Title: Valine (entries 1 to 242 of 727)

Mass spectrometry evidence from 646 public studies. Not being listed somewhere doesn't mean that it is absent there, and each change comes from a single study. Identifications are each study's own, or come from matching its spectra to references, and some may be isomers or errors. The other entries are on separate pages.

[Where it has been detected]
blood plasma (Homo sapiens) — 71 studies
blood serum (Homo sapiens) — 38 studies
blood serum (Mus musculus) — 36 studies
liver (Mus musculus) — 35 studies
blood plasma (Mus musculus) — 26 studies
heart (Mus musculus) — 15 studies
feces (Homo sapiens) — 13 studies
urine (Homo sapiens) — 12 studies
cultured cells (Escherichia coli) — 11 studies
feces (Mus musculus) — 10 studies
skeletal muscle (Mus musculus) — 9 studies
kidney (Mus musculus) — 9 studies
infected red blood cells (Plasmodium falciparum with Homo sapiens) — 9 studies
gastrocnemius muscle (Mus musculus) — 8 studies
cecal contents (Mus musculus) — 8 studies
liver (Rattus norvegicus) — 8 studies
K562 cells (Homo sapiens) — 7 studies
brain (Mus musculus) — 7 studies
bone marrow-derived macrophages (Mus musculus) — 7 studies
cultured cells (Saccharomyces cerevisiae) — 7 studies
cerebrospinal fluid (Homo sapiens) — 6 studies
MCF-7 cells (Homo sapiens) — 6 studies
lung (Mus musculus) — 6 studies
blood plasma (Rattus norvegicus) — 6 studies
liver (Homo sapiens) — 5 studies
red blood cells (Homo sapiens) — 5 studies
MDA-MB-231 cells (Homo sapiens) — 5 studies
feces (microbial community with Homo sapiens) — 5 studies
saliva (Homo sapiens) — 4 studies
left ventricle (Homo sapiens) — 4 studies
cerebrospinal fluid (Mus musculus) — 4 studies
hippocampus (Rattus norvegicus) — 4 studies
blood serum (Rattus norvegicus) — 4 studies
skeletal muscle (Bos taurus) — 3 studies
whole body (Drosophila melanogaster) — 3 studies
blood (Homo sapiens) — 3 studies
skeletal muscle (Homo sapiens) — 3 studies
U2OS cells (Homo sapiens) — 3 studies
leaf (Lactuca sativa) — 3 studies
retina (Mus musculus) — 3 studies
quadriceps muscle (Mus musculus) — 3 studies
CD8+ T cells (Mus musculus) — 3 studies
urine (Mus musculus) — 3 studies
spleen (Mus musculus) — 3 studies
cecum (Mus musculus) — 3 studies
heart (Rattus norvegicus) — 3 studies
cultured cells (Salmonella enterica) — 3 studies
cultured cells (Streptococcus mutans) — 3 studies
shoot (Arabidopsis thaliana) — 2 studies
seedling (Arabidopsis thaliana) — 2 studies
leaf (Arabidopsis thaliana) — 2 studies
root (Arabidopsis thaliana) — 2 studies
L1 larva (Caenorhabditis elegans) — 2 studies
blood serum (Canis lupus familiaris) — 2 studies
liver (Danio rerio) — 2 studies
head (Drosophila melanogaster) — 2 studies
cultured cells (Fusobacterium nucleatum) — 2 studies
breast cancer cell lines (Homo sapiens) — 2 studies
kidney cancer cell lines (Homo sapiens) — 2 studies
liver cancer cell lines (Homo sapiens) — 2 studies
prostate cancer cell lines (Homo sapiens) — 2 studies
MDA-MB-468 cells (Homo sapiens) — 2 studies
vitreous humor (Homo sapiens) — 2 studies
fibroblasts (Homo sapiens) — 2 studies
pluripotent stem cells (Homo sapiens) — 2 studies
induced neurons (Homo sapiens) — 2 studies
breast milk (Homo sapiens) — 2 studies
PC-3 cells (Homo sapiens) — 2 studies
platelets (Homo sapiens) — 2 studies
CAR T cells (Homo sapiens) — 2 studies
HT-1080 cells (Homo sapiens) — 2 studies
xenograft tumor (Homo sapiens with Mus musculus) — 2 studies
BT-474 cells (Homo sapiens) — 2 studies
A375 cells (Homo sapiens) — 2 studies
right ventricle (Homo sapiens) — 2 studies
cerebellum (Homo sapiens) — 2 studies
HEK293T cells (Homo sapiens) — 2 studies
HEK293 cells (Homo sapiens) — 2 studies
A549 cells (Homo sapiens) — 2 studies
SEM cells (Homo sapiens) — 2 studies
embryo (Hordeum vulgare) — 2 studies
cecal contents (Mesocricetus auratus) — 2 studies
bone marrow (Mus musculus) — 2 studies
RAW264.7 cells (Mus musculus) — 2 studies
soleus muscle (Mus musculus) — 2 studies
blood (Mus musculus) — 2 studies
small intestine contents (Mus musculus) — 2 studies
heart ventricle (Mus musculus) — 2 studies
brown adipose tissue (Mus musculus) — 2 studies
CD4+ T cells (Mus musculus) — 2 studies
peritoneal macrophages (Mus musculus) — 2 studies
colon (Mus musculus) — 2 studies
cerebral cortex (Mus musculus) — 2 studies
hippocampus (Mus musculus) — 2 studies
colon contents (Mus musculus) — 2 studies
frontal cortex (Mus musculus) — 2 studies
leaf (Oryza sativa) — 2 studies
hypothalamus (Rattus norvegicus) — 2 studies
right ventricle (Rattus norvegicus) — 2 studies
cultured cells (Staphylococcus aureus) — 2 studies
leaf (Zea mays) — 2 studies
feces (microbial community with Mus musculus) — 2 studies
cultured cells (Acinetobacter johnsonii) — 1 study
cultured cells (Acinetobacter radioresistens) — 1 study
eggs (Aedes albopictus) — 1 study
edible part (Allium cepa) — 1 study
edible part (Allium sativum) — 1 study
bulb (Allium sativum) — 1 study
mature leaf (Amaranthus caudatus) — 1 study
root (Amaranthus caudatus) — 1 study
young leaf (Amaranthus caudatus) — 1 study
whole animal (Aphaenogaster picea) — 1 study
whole body (Apis mellifera) — 1 study
gut (Apis mellifera) — 1 study
brain (Apis mellifera) — 1 study
seedling shoots (Arabidopsis thaliana) — 1 study
inflorescence (Arabidopsis thaliana) — 1 study
cultured cells (Auxenochlorella protothecoides) — 1 study
cultured cells (Bacillus subtilis) — 1 study
cultured cells (Beauveria bassiana) — 1 study
edible part (Beta vulgaris) — 1 study
blood serum (Bos indicus) — 1 study
blood serum (Bos taurus) — 1 study
blood plasma (Bos taurus) — 1 study
uterine fluid (Bos taurus) — 1 study
hypocotyl explant (Brassica napus) — 1 study
root (Brassica napus with Plasmodiophora brassicae) — 1 study
seedling (Brassica napus with Plasmodiophora brassicae) — 1 study
leaf (Brassica nigra) — 1 study
whole animal (Caenorhabditis elegans) — 1 study
cultured cells (Candida albicans) — 1 study
duodenum (Canis lupus familiaris) — 1 study
ileum (Canis lupus familiaris) — 1 study
colon (Canis lupus familiaris) — 1 study
rectum (Canis lupus familiaris) — 1 study
biceps femoris muscle (Canis lupus familiaris) — 1 study
long digital extensor muscle (Canis lupus familiaris) — 1 study
MDCK cells (Canis lupus familiaris) — 1 study
blood plasma (Canis lupus familiaris) — 1 study
blood plasma (Capra hircus) — 1 study
milk (Capra hircus) — 1 study
edible part (Capsicum annuum) — 1 study
whole larvae (Centroptilum triangulifer) — 1 study
protonema (Ceratodon purpureus) — 1 study
cultured cells (Chlamydomonas reinhardtii) — 1 study
mother bulb (Corydalis yanhusuo) — 1 study
son bulb (Corydalis yanhusuo) — 1 study
embryo (Danio rerio) — 1 study
larva (Danio rerio) — 1 study
brain (Danio rerio) — 1 study
eye (Danio rerio) — 1 study
fin (Danio rerio) — 1 study
heart (Danio rerio) — 1 study
intestine (Danio rerio) — 1 study
muscle (Danio rerio) — 1 study
blood serum (Danio rerio) — 1 study
edible part (Daucus carota) — 1 study
whole body (Drosophila pseudoobscura) — 1 study
whole body (Drosophila sechellia) — 1 study
whole body (Drosophila simulans) — 1 study
larva (Duponchelia fovealis) — 1 study
larva (Duponchelia fovealis with Beauveria bassiana) — 1 study
cultured cells (Eggerthella lenta) — 1 study
feces (Felis catus) — 1 study
edible part (Fragaria x ananassa) — 1 study
fruit (Fragaria x ananassa) — 1 study
cultured cells (Haemophilus influenzae) — 1 study
latex (Hevea brasiliensis) — 1 study
autonomic ganglia cancer cell lines (Homo sapiens) — 1 study
biliary tract cancer cell lines (Homo sapiens) — 1 study
bone cancer cell lines (Homo sapiens) — 1 study
central nervous system cancer cell lines (Homo sapiens) — 1 study
endometrium cancer cell lines (Homo sapiens) — 1 study
haematopoietic and lymphoid cancer cell lines (Homo sapiens) — 1 study
large intestine cancer cell lines (Homo sapiens) — 1 study
lung cancer cell lines (Homo sapiens) — 1 study
esophagus cancer cell lines (Homo sapiens) — 1 study
ovary cancer cell lines (Homo sapiens) — 1 study
pancreas cancer cell lines (Homo sapiens) — 1 study
pleura cancer cell lines (Homo sapiens) — 1 study
salivary gland cancer cell lines (Homo sapiens) — 1 study
skin cancer cell lines (Homo sapiens) — 1 study
soft tissue cancer cell lines (Homo sapiens) — 1 study
stomach cancer cell lines (Homo sapiens) — 1 study
thyroid cancer cells (Homo sapiens) — 1 study
upper aerodigestive tract cancer cell lines (Homo sapiens) — 1 study
urinary tract cancer cells (Homo sapiens) — 1 study
pancreas (Homo sapiens) — 1 study
breast (Homo sapiens) — 1 study
scalp (Homo sapiens) — 1 study
armpit skin surface (Homo sapiens) — 1 study
keratinocytes (Homo sapiens) — 1 study
melanoma cells (Homo sapiens) — 1 study
sputum (Homo sapiens) — 1 study
pancreatic cyst fluid (Homo sapiens) — 1 study
BeWo cells (Homo sapiens) — 1 study
prostate (Homo sapiens) — 1 study
bone marrow plasma (Homo sapiens) — 1 study
muscle (Homo sapiens) — 1 study
HT-29 cells (Homo sapiens) — 1 study
HepG2 cells (Homo sapiens) — 1 study
AML cell lines (Homo sapiens) — 1 study
B-cell ALL cell lines (Homo sapiens) — 1 study
B-cell lymphoma cell lines (Homo sapiens) — 1 study
CML cell lines (Homo sapiens) — 1 study
Ewing sarcoma cell lines (Homo sapiens) — 1 study
T-cell ALL cell lines (Homo sapiens) — 1 study
T-cell lymphoma cell lines (Homo sapiens) — 1 study
bile duct cancer cell lines (Homo sapiens) — 1 study
chondrosarcoma cell lines (Homo sapiens) — 1 study
colorectal cancer cell lines (Homo sapiens) — 1 study
endometrial cancer cell lines (Homo sapiens) — 1 study
esophageal cancer cell lines (Homo sapiens) — 1 study
giant cell tumor cells (Homo sapiens) — 1 study
glioma cells (Homo sapiens) — 1 study
NSCLC cell lines (Homo sapiens) — 1 study
small cell lung cancer cells (Homo sapiens) — 1 study
Burkitt lymphoma cell lines (Homo sapiens) — 1 study
diffuse large B-cell lymphoma cell lines (Homo sapiens) — 1 study
Hodgkin lymphoma cell lines (Homo sapiens) — 1 study
medulloblastoma cell lines (Homo sapiens) — 1 study
melanoma cell lines (Homo sapiens) — 1 study
mesothelioma cell lines (Homo sapiens) — 1 study
multiple myeloma cells (Homo sapiens) — 1 study
neuroblastoma cell lines (Homo sapiens) — 1 study
osteosarcoma cell lines (Homo sapiens) — 1 study
ovarian cancer cell lines (Homo sapiens) — 1 study
pancreatic cancer cell lines (Homo sapiens) — 1 study
skin fibroblasts (Homo sapiens) — 1 study
foreskin (Homo sapiens) — 1 study
HTR-8/SVneo cells (Homo sapiens) — 1 study
blood serum (Homo sapiens with Plasmodium falciparum) — 1 study
OVCAR-8 cells (Homo sapiens) — 1 study
NCI/ADR-RES cells (Homo sapiens) — 1 study
jejunum lumen (Homo sapiens) — 1 study
8988T cells (Homo sapiens) — 1 study
melanoma xenograft tumor (Homo sapiens with Mus musculus) — 1 study
blood platelets (Homo sapiens) — 1 study
lung progenitor cells (Homo sapiens) — 1 study
HK-2 cells (Homo sapiens) — 1 study
786-O cells (Homo sapiens) — 1 study
786-M1A cells (Homo sapiens) — 1 study